Title: Chlamydomonas reinhardtii CHLRE_07g325450v5, Steroid 5-alpha reductase C-terminal domain-containing protein

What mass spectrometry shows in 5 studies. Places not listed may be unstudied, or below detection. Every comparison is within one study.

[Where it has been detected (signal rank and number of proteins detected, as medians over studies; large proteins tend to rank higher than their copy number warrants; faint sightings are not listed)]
- cultured cells; no. 3500 of 6200 (4 studies, 1600 to 4500)

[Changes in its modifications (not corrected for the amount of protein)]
- S253 phosphorylation (CHLRE_07g325450v5): Chlamydomonas reinhardtii cells grown photoautotrophically in TP medium (strains CC-124, CC-125 and CC-4375 IFT46::YFP); high light for 24 h vs normal light: 2.6× higher (n=12)
- S257 phosphorylation (CHLRE_07g325450v5): Chlamydomonas reinhardtii cells grown photoautotrophically in TP medium (strains CC-124, CC-125 and CC-4375 IFT46::YFP); high light for 24 h vs normal light: 7.6× higher (n=12)